# DDX24, DEAD-box helicase 24, Chlorocebus sabaeus [A0A0D9RF09]

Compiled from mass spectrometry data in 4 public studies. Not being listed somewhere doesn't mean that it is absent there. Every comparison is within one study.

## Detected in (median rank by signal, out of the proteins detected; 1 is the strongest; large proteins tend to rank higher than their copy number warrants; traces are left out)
* COS-7 cells: no. 1700 of 7900 (1 study)
* Vero E6 cells: no. 2600 of 5100 (2 studies, 2600 to 2700)
* Vero E6 cells (Chlorocebus sabaeus with Severe acute respiratory syndrome coronavirus 2): no. 2500 of 4400 (3 studies, 1700 to 2900)